TRF2 chromatin immunoprecipitation–mass spectrometry in human U2OS osteosarcoma cells

Crosslinked chromatin from U2OS cells was immunoprecipitated with an antibody against TRF2 (TERF2) and compared with a pull-down using non-specific rabbit IgG. TRF2 is a core subunit of shelterin, the complex that binds the double-stranded TTAGGG repeats of telomeres and protects chromosome ends. U2OS cells keep their telomeres long through the recombination-based ALT pathway rather than telomerase.

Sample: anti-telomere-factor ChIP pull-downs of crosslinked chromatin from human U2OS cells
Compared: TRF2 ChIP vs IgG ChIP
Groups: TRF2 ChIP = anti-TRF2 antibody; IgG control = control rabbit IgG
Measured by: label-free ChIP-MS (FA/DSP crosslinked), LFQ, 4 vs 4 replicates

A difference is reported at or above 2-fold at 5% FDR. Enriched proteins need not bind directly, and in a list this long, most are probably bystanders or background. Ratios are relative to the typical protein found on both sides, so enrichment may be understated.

Of 557 proteins compared, 133 were enriched.

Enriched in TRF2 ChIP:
Symbol	Protein id	Protein name	Fold change	Replicates agreeing
TERF2	Q15554	Telomeric repeat-binding factor 2	18000-fold	4/4
FKBP4	Q02790	Peptidyl-prolyl cis-trans isomerase FKBP4	560-fold	4/4
KDM1A	O60341	Lysine-specific histone demethylase 1A	270-fold	4/4
NME2/NME2P1	P22392	Nucleoside diphosphate kinase B	130-fold	4/4
TMPO	P42167	Lamina-associated polypeptide 2, isoforms beta/gamma	110-fold	4/4
LARS1	Q9P2J5	Leucine--tRNA ligase, cytoplasmic	85-fold	4/4
KIF15	Q9NS87	Kinesin-like protein KIF15	82-fold	4/4
ITPRID2	P28290	Protein ITPRID2	60-fold	4/4
RUVBL1	Q9Y265	RuvB-like 1	30-fold	4/4
PPP1CB	P62140	Serine/threonine-protein phosphatase PP1-beta catalytic subunit	28-fold	4/4
STOML2	Q9UJZ1	Stomatin-like protein 2, mitochondrial	20-fold	4/4
MKI67	P46013	Proliferation marker protein Ki-67	15-fold	4/4
POGZ	Q7Z3K3	Pogo transposable element with ZNF domain	14-fold	4/4
IGF2R	P11717	Cation-independent mannose-6-phosphate receptor	11-fold	4/4
MCM7	P33993	DNA replication licensing factor MCM7	11-fold	4/4
LMNB1	P20700	Lamin-B1	9.8-fold	4/4
RAD50	Q92878	DNA repair protein RAD50	9.3-fold	4/4
ADNP	Q9H2P0	Activity-dependent neuroprotector homeobox protein	8.2-fold	4/4
RPA1	P27694	Replication protein A 70 kDa DNA-binding subunit	7.6-fold	4/4
EZHIP	Q86X51	EZH inhibitory protein	6.6-fold	2/2
NSUN2	Q08J23	RNA cytosine C(5)-methyltransferase NSUN2	6.6-fold	4/4
RPL8	P62917	Large ribosomal subunit protein uL2	6.3-fold	4/4
PDS5A	Q29RF7	Sister chromatid cohesion protein PDS5 homolog A	4.9-fold	4/4
UHRF1	Q96T88	E3 ubiquitin-protein ligase UHRF1	4.5-fold	4/4
PRKDC	P78527	DNA-dependent protein kinase catalytic subunit	4.4-fold	4/4
LMNA	P02545	Prelamin-A/C	4.3-fold	4/4
SUPT5H	O00267	Transcription elongation factor SPT5	4.1-fold	4/4
LBR	Q14739	Delta(14)-sterol reductase LBR	4-fold	4/4
MSH6	P52701	DNA mismatch repair protein Msh6	3.8-fold	4/4
MCM4	P33991	DNA replication licensing factor MCM4	3.8-fold	4/4
H1-2/H1-4/H1-3	P16403	Histone H1.2	3.6-fold	4/4
TP53BP1	Q12888	TP53-binding protein 1	3.6-fold	3/3
ATAD2	Q6PL18	ATPase family AAA domain-containing protein 2	3.4-fold	4/4
ACP1	P24666	Low molecular weight phosphotyrosine protein phosphatase	3.3-fold	4/4
RECQL	P46063	ATP-dependent DNA helicase Q1	3.1-fold	4/4
LMNB2	Q03252	Lamin-B2	3.1-fold	4/4
POLR2B	P30876	DNA-directed RNA polymerase II subunit RPB2	3.1-fold	4/4
NUMA1	Q14980	Nuclear mitotic apparatus protein 1	3-fold	4/4
DDX47	Q9H0S4	Probable ATP-dependent RNA helicase DDX47	3-fold	4/4
KIF20A	O95235	Kinesin-like protein KIF20A	3-fold	4/4
MCM3	P25205	DNA replication licensing factor MCM3	3-fold	4/4
FLNB	O75369	Filamin-B	3-fold	4/4
XPO5	Q9HAV4	Exportin-5	2.8-fold	4/4
DYNLL1/DYNLL2	P63167	Dynein light chain 1, cytoplasmic	2.8-fold	3/3
SNW1	Q13573	SNW domain-containing protein 1	2.8-fold	4/4
TRIM28	Q13263	Transcription intermediary factor 1-beta	2.7-fold	4/4
KPNA2	P52292	Importin subunit alpha-1	2.6-fold	4/4
RSL1D1	O76021	Ribosomal L1 domain-containing protein 1	2.6-fold	4/4
ENO1	P06733	Alpha-enolase	2.5-fold	4/4
CWF19L1	Q69YN2	CWF19-like protein 1	2.5-fold	2/2
CHD4	Q14839	Chromodomain-helicase-DNA-binding protein 4	2.4-fold	4/4
RPS14	P62263	Small ribosomal subunit protein uS11	2.3-fold	4/4
SMCHD1	A6NHR9	Structural maintenance of chromosomes flexible hinge domain-containing protein 1	2.3-fold	4/4
CSE1L	P55060	Exportin-2	2.3-fold	4/4
DDX18	Q9NVP1	ATP-dependent RNA helicase DDX18	2.2-fold	4/4
TXLNA	P40222	Alpha-taxilin	2.2-fold	4/4
SUN2	Q9UH99	SUN domain-containing protein 2	2.2-fold	4/4
MCM2	P49736	DNA replication licensing factor MCM2	2.2-fold	4/4
UBTF	P17480	Nucleolar transcription factor 1	2.1-fold	4/4
RRP12	Q5JTH9	RRP12-like protein	2.1-fold	4/4
H4C1	P62805	Histone H4	2.1-fold	4/4
RPS27A/UBC	P62979	Ubiquitin-ribosomal protein eS31 fusion protein	2.1-fold	4/4
IPO7	O95373	Importin-7	2.1-fold	4/4
TKT	P29401	Transketolase	2.1-fold	4/4
H2BC13/H2BC14/H2BC15/…	Q99880	Histone H2B type 1-L	2.1-fold	4/4
MCM6	Q14566	DNA replication licensing factor MCM6	2-fold	4/4
SF3B1	O75533	Splicing factor 3B subunit 1	2-fold	4/4

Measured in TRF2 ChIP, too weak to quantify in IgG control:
Gene name	Accession	Description	Replicates detected
TERF1	P54274	Telomeric repeat-binding factor 1	4/4
TINF2	Q9BSI4	TERF1-interacting nuclear factor 2	4/4
SUMO3/SUMO4	P55854	Small ubiquitin-related modifier 3	4/4
POT1	Q9NUX5	Protection of telomeres protein 1	4/4
DCLRE1B	Q9H816	5' exonuclease Apollo	4/4
PPP1R10	Q96QC0	Serine/threonine-protein phosphatase 1 regulatory subunit 10	4/4
CEP44	Q9C0F1	Centrosomal protein of 44 kDa	4/4
INCENP	Q9NQS7	Inner centromere protein	4/4
SLX4	Q8IY92	Structure-specific endonuclease subunit SLX4	4/4
ERCC4	Q92889	DNA repair endonuclease XPF	4/4
OGA	O60502	Protein O-GlcNAcase	4/4
PROSER2	Q86WR7	Proline and serine-rich protein 2	4/4
DST	Q03001	Dystonin	4/4
ORC1	Q13415	Origin recognition complex subunit 1	4/4
MAFK	O60675	Transcription factor MafK	4/4
GSR	P00390	Glutathione reductase, mitochondrial	4/4
HMGB1/HMGB1P1	P09429	High mobility group protein B1	4/4
TXNRD1	Q16881	Thioredoxin reductase 1, cytoplasmic	4/4
NR2C2	P49116	Nuclear receptor subfamily 2 group C member 2	4/4
RCOR1	Q9UKL0	REST corepressor 1	4/4
NUP42	O15504	Nucleoporin NUP42	4/4
HMBOX1	Q6NT76	Homeobox-containing protein 1	4/4
MTSS2	Q765P7	Protein MTSS 2	4/4
TNKS1BP1	Q9C0C2	182 kDa tankyrase-1-binding protein	4/4
TOX4	O94842	TOX high mobility group box family member 4	4/4
NR2F2/NR2F1	P24468	COUP transcription factor 2	4/4
GPRIN1	Q7Z2K8	G protein-regulated inducer of neurite outgrowth 1	4/4
MACROH2A1	O75367	Core histone macro-H2A.1	4/4
CDCA8	Q53HL2	Borealin	4/4
EIF2A	Q9BY44	Eukaryotic translation initiation factor 2A	4/4
AURKB	Q96GD4	Aurora kinase B	4/4
MLLT10	P55197	Protein AF-10	4/4
GSE1	Q14687	Genetic suppressor element 1	4/4
ERCC1	P07992	DNA excision repair protein ERCC-1	4/4
CDK9	P50750	Cyclin-dependent kinase 9	4/4
ORC3	Q9UBD5	Origin recognition complex subunit 3	4/4
NBN	O60934	Nibrin	4/4
LRWD1	Q9UFC0	Leucine-rich repeat and WD repeat-containing protein 1	4/4
ORC2	Q13416	Origin recognition complex subunit 2	4/4
SLX4IP	Q5VYV7	Protein SLX4IP	4/4
CLIC1	O00299	Chloride intracellular channel protein 1	4/4
TOR1AIP1	Q5JTV8	Torsin-1A-interacting protein 1	4/4
PPP1CA	P62136	Serine/threonine-protein phosphatase PP1-alpha catalytic subunit	4/4
PIN1	Q13526	Peptidyl-prolyl cis-trans isomerase NIMA-interacting 1	4/4
RUVBL2	Q9Y230	RuvB-like 2	4/4
CALM3/CALM2/CALM1	P0DP25	Calmodulin-3	4/4
WDR82	Q6UXN9	WD repeat-containing protein 82	4/4
NUSAP1	Q9BXS6	Nucleolar and spindle-associated protein 1	4/4
NOSIP	Q9Y314	Nitric oxide synthase-interacting protein	4/4
RCOR3	Q9P2K3	REST corepressor 3	4/4
HPRT1	P00492	Hypoxanthine-guanine phosphoribosyltransferase	4/4
YWHAQ	P27348	14-3-3 protein theta	4/4
GALT	P07902	Galactose-1-phosphate uridylyltransferase	4/4
ORC4	O43929	Origin recognition complex subunit 4	4/4
PAF1	Q8N7H5	RNA polymerase II-associated factor 1 homolog	4/4
MIA2	Q96PC5	Melanoma inhibitory activity protein 2	4/4
NPAT	Q14207	Protein NPAT	4/4
SET/SETSIP	Q01105	Protein SET	4/4
PIAS1	O75925	E3 SUMO-protein ligase PIAS1	4/4
PDCD10	Q9BUL8	Programmed cell death protein 10	4/4
CTR9	Q6PD62	RNA polymerase-associated protein CTR9 homolog	4/4
SH2B1	Q9NRF2	SH2B adapter protein 1	4/4
TONSL	Q96HA7	Tonsoku-like protein	4/4
PIAS4	Q8N2W9	E3 SUMO-protein ligase PIAS4	4/4
ZC3H4	Q9UPT8	Zinc finger CCCH domain-containing protein 4	4/4
CSK	P41240	Tyrosine-protein kinase CSK	4/4

Besides TRF2 itself, the shelterin subunits TRF1, TIN2 and POT1 were detected only in the TRF2 pull-down. So were the TRF2-recruited nucleases Apollo (DCLRE1B), SLX4 and XPF (ERCC4), which act at telomeres. Because the chromatin was crosslinked, some enriched proteins may be neighbours on telomeric chromatin rather than direct TRF2 binders.